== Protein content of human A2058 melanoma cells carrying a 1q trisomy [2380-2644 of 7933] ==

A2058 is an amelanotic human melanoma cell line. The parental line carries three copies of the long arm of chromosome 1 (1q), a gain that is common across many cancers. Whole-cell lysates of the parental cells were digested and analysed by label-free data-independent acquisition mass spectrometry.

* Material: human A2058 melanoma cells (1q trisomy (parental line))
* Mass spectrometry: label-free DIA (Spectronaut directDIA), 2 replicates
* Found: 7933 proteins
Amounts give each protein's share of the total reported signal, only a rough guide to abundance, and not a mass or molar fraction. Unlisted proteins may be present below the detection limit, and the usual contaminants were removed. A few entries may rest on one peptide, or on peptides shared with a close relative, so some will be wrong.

symbol	description	share (ppm)	seen in
RTN3	Reticulon-3	71	2/2
STX10	Syntaxin-10	71	2/2
CENPX	Centromere protein X	70	1/2
PSMG3	Proteasome assembly chaperone 3	70	2/2
AAMP	Angio-associated migratory cell protein	70	2/2
UTP3	Something about silencing protein 10	70	2/2
TRNT1	CCA tRNA nucleotidyltransferase 1, mitochondrial	70	2/2
SYS1	Protein SYS1 homolog	70	2/2
TMEM43	Transmembrane protein 43	70	2/2
OSBPL9	Oxysterol-binding protein-related protein 9	70	2/2
NOC2L	Nucleolar complex protein 2 homolog	70	2/2
FAM50A	Protein FAM50A	70	2/2
ERBB2	Receptor tyrosine-protein kinase erbB-2	70	2/2
PDS5A	Sister chromatid cohesion protein PDS5 homolog A	70	2/2
PKMYT1	Membrane-associated tyrosine- and threonine-specific cdc2-inhibitory kinase	70	2/2
RMDN1	Regulator of microtubule dynamics protein 1	70	2/2
ICAM1	Intercellular adhesion molecule 1	70	2/2
ANAPC7	Anaphase-promoting complex subunit 7	70	2/2
USP13	Ubiquitin carboxyl-terminal hydrolase 13	70	2/2
PURA	Transcriptional activator protein Pur-alpha	70	2/2
GTF3C4	General transcription factor 3C polypeptide 4	70	2/2
ATP6V0A1	V-type proton ATPase 116 kDa subunit a 1	70	2/2
NLN	Neurolysin, mitochondrial	70	2/2
PHAX	Phosphorylated adapter RNA export protein	70	2/2
OGT	UDP-N-acetylglucosamine--peptide N-acetylglucosaminyltransferase 110 kDa subunit	70	2/2
ADO	2-aminoethanethiol dioxygenase	70	2/2
AKT1S1	Proline-rich AKT1 substrate 1	70	2/2
CCDC12	Coiled-coil domain-containing protein 12	70	2/2
MYO6	Unconventional myosin-VI	70	2/2
SART1	U4/U6.U5 tri-snRNP-associated protein 1	70	2/2
APOE	Apolipoprotein E	70	2/2
MSL3	MSL complex subunit 3	70	2/2
SLC12A2	Solute carrier family 12 member 2	70	2/2
POLE3	DNA polymerase epsilon subunit 3	70	2/2
KIF11	Kinesin-like protein KIF11	70	2/2
MARS2	Methionine--tRNA ligase, mitochondrial	70	2/2
TOE1	Target of EGR1 protein 1	70	2/2
PLEKHA5	Pleckstrin homology domain-containing family A member 5	70	2/2
SNX6	Sorting nexin-6	70	2/2
UBE2C	Ubiquitin-conjugating enzyme E2 C	70	2/2
TRIP6	Thyroid receptor-interacting protein 6	70	2/2
LAMB1	Laminin subunit beta-1	69	2/2
CTNNA2	Catenin alpha-2	69	2/2
LSM7	U6 snRNA-associated Sm-like protein LSm7	69	2/2
PITHD1	PITH domain-containing protein 1	69	2/2
ATL3	Atlastin-3	69	2/2
ARL6IP1	ADP-ribosylation factor-like protein 6-interacting protein 1	69	2/2
AP2A2	AP-2 complex subunit alpha-2	69	2/2
UBAP2	Ubiquitin-associated protein 2	69	2/2
ADD3	Gamma-adducin	69	2/2
HECTD1	E3 ubiquitin-protein ligase HECTD1	69	2/2
THOC1	THO complex subunit 1	69	2/2
GSK3A	Glycogen synthase kinase-3 alpha	69	2/2
VCPIP1	Deubiquitinating protein VCPIP1	69	2/2
CMC1	COX assembly mitochondrial protein homolog	69	2/2
CREG1	Protein CREG1	69	2/2
ATP2B1	Plasma membrane calcium-transporting ATPase 1	69	2/2
POLR1F	DNA-directed RNA polymerase I subunit RPA43	69	2/2
MRPL54	Large ribosomal subunit protein mL54	69	2/2
NTPCR	Cancer-related nucleoside-triphosphatase	69	2/2
MRPL15	Large ribosomal subunit protein uL15m	69	2/2
LSG1	Large subunit GTPase 1 homolog	68	2/2
SMAP	Small acidic protein	68	2/2
MYO18A	Unconventional myosin-XVIIIa	68	2/2
NIF3L1	NIF3-like protein 1	68	2/2
BDH1	D-beta-hydroxybutyrate dehydrogenase, mitochondrial	68	2/2
PRKRA	Interferon-inducible double-stranded RNA-dependent protein kinase activator A	68	2/2
SYNJ2BP	Synaptojanin-2-binding protein	68	2/2
ATP2B4	Plasma membrane calcium-transporting ATPase 4	68	2/2
CUL3	Cullin-3	68	2/2
GSK3B	Glycogen synthase kinase-3 beta	68	2/2
PTGES2	Prostaglandin E synthase 2	68	2/2
TRMT2A	tRNA (uracil-5-)-methyltransferase homolog A	68	2/2
PRORP	Mitochondrial ribonuclease P catalytic subunit	68	2/2
ITGA5	Integrin alpha-5	68	2/2
MAGEB2	Melanoma-associated antigen B2	68	2/2
NUDT3	Diphosphoinositol polyphosphate phosphohydrolase 1	68	2/2
TEX264	Testis-expressed protein 264	68	2/2
SAP30BP	SAP30-binding protein	68	2/2
S100B	Protein S100-B	68	2/2
WDR46	WD repeat-containing protein 46	68	2/2
AQR	RNA helicase aquarius	68	2/2
EGLN1	Egl nine homolog 1	68	2/2
SYNE2	Nesprin-2	68	2/2
OSGEP	tRNA N6-adenosine threonylcarbamoyltransferase	68	2/2
TIAL1	Nucleolysin TIAR	68	2/2
GNG2	Guanine nucleotide-binding protein G(I)/G(S)/G(O) subunit gamma-2	68	2/2
DIP2B	Disco-interacting protein 2 homolog B	68	2/2
SULT2B1	Sulfotransferase 2B1	68	2/2
MAGT1	Dolichyl-diphosphooligosaccharide--protein glycosyltransferase subunit MAGT1	68	2/2
CDC42EP1	Cdc42 effector protein 1	68	2/2
MRPS24	Small ribosomal subunit protein uS3m	68	2/2
MCCC1	Methylcrotonoyl-CoA carboxylase subunit alpha, mitochondrial	67	2/2
ILVBL	2-hydroxyacyl-CoA lyase 2	67	2/2
DDX24	ATP-dependent RNA helicase DDX24	67	2/2
SPAG7	Sperm-associated antigen 7	67	2/2
MLLT11	Protein AF1q	67	2/2
NPTN	Neuroplastin	67	2/2
ARF1	ADP-ribosylation factor 1	67	2/2
ARAP1	Arf-GAP with Rho-GAP domain, ANK repeat and PH domain-containing protein 1	67	2/2
FBXO7	F-box only protein 7	67	2/2
ZNF622	Cytoplasmic 60S subunit biogenesis factor ZNF622	67	2/2
RAB1A	Ras-related protein Rab-1A	67	2/2
SARS2	Serine--tRNA ligase, mitochondrial	67	2/2
DNPEP	Aspartyl aminopeptidase	67	2/2
MRPL18	Large ribosomal subunit protein uL18m	67	2/2
SPNS1	Protein spinster homolog 1	67	2/2
SCAF8	SR-related and CTD-associated factor 8	67	2/2
F11R	Junctional adhesion molecule A	67	2/2
DCTN6	Dynactin subunit 6	67	2/2
NUP37	Nucleoporin Nup37	67	2/2
PPP1R7	Protein phosphatase 1 regulatory subunit 7	67	2/2
ITPK1	Inositol-tetrakisphosphate 1-kinase	67	2/2
PPP1CC	Serine/threonine-protein phosphatase PP1-gamma catalytic subunit	67	2/2
SAP18	Histone deacetylase complex subunit SAP18	67	2/2
PHF10	PHD finger protein 10	67	2/2
BCAS2	Pre-mRNA-splicing factor SPF27	67	2/2
PYCR3	Pyrroline-5-carboxylate reductase 3	67	2/2
NELFCD	Negative elongation factor C/D	67	2/2
TMCO1	Calcium load-activated calcium channel	67	2/2
MRPL46	Large ribosomal subunit protein mL46	67	2/2
SAR1B	Small COPII coat GTPase SAR1B	67	2/2
RRP9	U3 small nucleolar RNA-interacting protein 2	67	2/2
HDAC2	Histone deacetylase 2	67	2/2
ERLIN1	Erlin-1	67	2/2
IMPDH1	Inosine-5'-monophosphate dehydrogenase 1	67	2/2
TMEM165	Putative divalent cation/proton antiporter TMEM165	67	2/2
CIAO2B	Cytosolic iron-sulfur assembly component 2B	67	2/2
CDC34	Ubiquitin-conjugating enzyme E2 R1	67	2/2
ABRAXAS2	BRISC complex subunit Abraxas 2	67	2/2
GBE1	1,4-alpha-glucan-branching enzyme	67	2/2
ALDH4A1	Delta-1-pyrroline-5-carboxylate dehydrogenase, mitochondrial	67	2/2
ANKFY1	Rabankyrin-5	66	2/2
SELENOH	Selenoprotein H	66	2/2
WIPF1	WAS/WASL-interacting protein family member 1	66	2/2
SUCLG2	Succinate--CoA ligase [GDP-forming] subunit beta, mitochondrial	66	2/2
AAAS	Aladin	66	2/2
CLPB	Mitochondrial disaggregase	66	2/2
RAB6A	Ras-related protein Rab-6A	66	2/2
SLC26A2	Sulfate transporter	66	2/2
SLC25A10	Mitochondrial dicarboxylate carrier	66	2/2
SMCHD1	Structural maintenance of chromosomes flexible hinge domain-containing protein 1	66	2/2
NFS1	Cysteine desulfurase	66	2/2
NME3	Nucleoside diphosphate kinase 3	66	2/2
CHID1	Chitinase domain-containing protein 1	66	2/2
MRPL9	Large ribosomal subunit protein bL9m	66	2/2
TUBGCP2	Gamma-tubulin complex component 2	66	2/2
TP53RK	EKC/KEOPS complex subunit TP53RK	66	2/2
NIPSNAP1	Protein NipSnap homolog 1	66	2/2
PMEL	Melanocyte protein PMEL	66	2/2
FTO	Alpha-ketoglutarate-dependent dioxygenase FTO	66	2/2
STK10	Serine/threonine-protein kinase 10	66	2/2
RAB11FIP1	Rab11 family-interacting protein 1	66	2/2
UBE3A	Ubiquitin-protein ligase E3A	66	2/2
SMARCD1	SWI/SNF-related matrix-associated actin-dependent regulator of chromatin subfamily D member 1	65	2/2
NOL7	U3 small nucleolar RNA-associated protein NOL7	65	2/2
FDX1	Adrenodoxin, mitochondrial	65	2/2
INF2	Inverted formin-2	65	2/2
SIGMAR1	Sigma non-opioid intracellular receptor 1	65	2/2
SHFL	Shiftless antiviral inhibitor of ribosomal frameshifting protein	65	2/2
CTBP2	C-terminal-binding protein 2	65	2/2
PILRB	Paired immunoglobulin-like type 2 receptor beta	65	2/2
LYN	Tyrosine-protein kinase Lyn	65	2/2
AGPAT1	1-acyl-sn-glycerol-3-phosphate acyltransferase alpha	65	2/2
PPIL3	Peptidyl-prolyl cis-trans isomerase-like 3	65	2/2
GYG1	Glycogenin-1	65	2/2
YLPM1	YLP motif-containing protein 1	65	2/2
INTS11	Integrator complex subunit 11	65	2/2
NCBP2	Nuclear cap-binding protein subunit 2	65	2/2
SDAD1	Protein SDA1 homolog	65	2/2
USP11	Ubiquitin carboxyl-terminal hydrolase 11	65	2/2
ZNF428	Zinc finger protein 428	65	2/2
SMARCE1	SWI/SNF-related matrix-associated actin-dependent regulator of chromatin subfamily E member 1	65	2/2
NUDCD3	NudC domain-containing protein 3	65	2/2
LZIC	Protein LZIC	65	2/2
CHLSN	Protein cholesin	65	2/2
SHPK	Sedoheptulokinase	65	2/2
WIPI1	WD repeat domain phosphoinositide-interacting protein 1	65	2/2
TMEM123	Porimin	65	2/2
FAM107B	Protein FAM107B	65	2/2
PIK3C3	Phosphatidylinositol 3-kinase catalytic subunit type 3	65	2/2
CDK7	Cyclin-dependent kinase 7	65	2/2
C1orf52	UPF0690 protein C1orf52	65	2/2
NOC4L	Nucleolar complex protein 4 homolog	65	2/2
CYGB	Cytoglobin	65	2/2
SEZ6L2	Seizure 6-like protein 2	65	2/2
EMC2	ER membrane protein complex subunit 2	65	2/2
PRKD2	Serine/threonine-protein kinase D2	65	2/2
BRI3BP	BRI3-binding protein	64	2/2
ILKAP	Integrin-linked kinase-associated serine/threonine phosphatase 2C	64	2/2
METAP2	Methionine aminopeptidase 2	64	2/2
HIBCH	3-hydroxyisobutyryl-CoA hydrolase, mitochondrial	64	2/2
APIP	Methylthioribulose-1-phosphate dehydratase	64	2/2
AK6	Adenylate kinase isoenzyme 6	64	2/2
DENR	Density-regulated protein	64	2/2
CNN2	Calponin-2	64	2/2
PTPN23	Tyrosine-protein phosphatase non-receptor type 23	64	2/2
INPP5B	Type II inositol 1,4,5-trisphosphate 5-phosphatase	64	2/2
TXNDC9	Thioredoxin domain-containing protein 9	64	2/2
SPCS1	Signal peptidase complex subunit 1	64	2/2
CSNK2A2	Casein kinase II subunit alpha'	64	2/2
SLX9	Ribosome biogenesis protein SLX9 homolog	64	2/2
EPHA7	Ephrin type-A receptor 7	64	2/2
ACADSB	Short/branched chain specific acyl-CoA dehydrogenase, mitochondrial	64	2/2
IMP3	U3 small nucleolar ribonucleoprotein protein IMP3	64	2/2
RMDN3	Regulator of microtubule dynamics protein 3	64	2/2
WDR5	WD repeat-containing protein 5	64	2/2
NUDT10/NUDT11	Diphosphoinositol polyphosphate phosphohydrolase 3-alpha	64	2/2
CRYZ	Quinone oxidoreductase	64	2/2
SPART	Spartin	64	2/2
NDUFB4	NADH dehydrogenase [ubiquinone] 1 beta subcomplex subunit 4	64	2/2
NUP62	Nuclear pore glycoprotein p62	64	2/2
DHX57	Putative ATP-dependent RNA helicase DHX57	64	2/2
NT5C2	Cytosolic purine 5'-nucleotidase	64	2/2
TRAPPC4	Trafficking protein particle complex subunit 4	64	2/2
SNAPIN	SNARE-associated protein Snapin	64	2/2
PLRG1	Pleiotropic regulator 1	64	2/2
TIMM22	Mitochondrial import inner membrane translocase subunit Tim22	63	2/2
EPS15	Epidermal growth factor receptor substrate 15	63	2/2
WASH3P/WASH2P	Putative WAS protein family homolog 3	63	2/2
AKR1C2	Aldo-keto reductase family 1 member C2	63	2/2
NELFE	Negative elongation factor E	63	2/2
PPP1R8	Nuclear inhibitor of protein phosphatase 1	63	2/2
GAMT	Guanidinoacetate N-methyltransferase	63	2/2
PDE3A	cGMP-inhibited 3',5'-cyclic phosphodiesterase 3A	63	2/2
CPS1	Carbamoyl-phosphate synthase [ammonia], mitochondrial	63	2/2
PPCS	Phosphopantothenate--cysteine ligase	63	2/2
HMGCS1	Hydroxymethylglutaryl-CoA synthase, cytoplasmic	63	2/2
RPP25	Ribonuclease P protein subunit p25	63	2/2
CUL4A	Cullin-4A	63	2/2
UTP15	U3 small nucleolar RNA-associated protein 15 homolog	63	2/2
WIPF2	WAS/WASL-interacting protein family member 2	63	2/2
MYO5A	Unconventional myosin-Va	63	2/2
MRPS35	Small ribosomal subunit protein mS35	63	2/2
CSTF1	Cleavage stimulation factor subunit 1	63	2/2
COA4	Cytochrome c oxidase assembly factor 4 homolog, mitochondrial	63	2/2
SLC67A1	Solute carrier family 67 member A1	63	2/2
MELTF	Melanotransferrin	63	2/2
SH3GLB1	Endophilin-B1	63	2/2
EPB41	Protein 4.1	63	2/2
GUK1	Guanylate kinase	63	2/2
PSME4	Proteasome activator complex subunit 4	63	2/2
NDUFS6	NADH dehydrogenase [ubiquinone] iron-sulfur protein 6, mitochondrial	63	2/2
MBD3	Methyl-CpG-binding domain protein 3	63	2/2
GPAA1	GPI-anchor transamidase component GPAA1	63	2/2
AKAP1	A-kinase anchor protein 1, mitochondrial	63	2/2
GPD1L	Glycerol-3-phosphate dehydrogenase 1-like protein	63	2/2
SSH1	Protein phosphatase Slingshot homolog 1	63	2/2
ARHGAP17	Rho GTPase-activating protein 17	63	2/2
FDFT1	Squalene synthase	63	2/2
MKI67	Proliferation marker protein Ki-67	62	2/2
COX7B	Cytochrome c oxidase subunit 7B, mitochondrial	62	2/2
OSBPL10	Oxysterol-binding protein-related protein 10	62	2/2
NDUFB3	NADH dehydrogenase [ubiquinone] 1 beta subcomplex subunit 3	62	2/2
HSD17B11	Estradiol 17-beta-dehydrogenase 11	62	2/2
SLC25A12	Electrogenic aspartate/glutamate antiporter SLC25A12, mitochondrial	62	2/2
FKBP11	Peptidyl-prolyl cis-trans isomerase FKBP11	62	2/2
AFG2A	ATPase family gene 2 protein homolog A	62	2/2
GTF3C5	General transcription factor 3C polypeptide 5	62	2/2
UBE2A	Ubiquitin-conjugating enzyme E2 A	62	2/2
EIF2B2	Translation initiation factor eIF2B subunit beta	62	2/2
SMN1	Survival motor neuron protein	62	2/2
CORO7	Coronin-7	62	2/2
HMOX2	Heme oxygenase 2	62	2/2
MRPL2	Large ribosomal subunit protein uL2m	62	2/2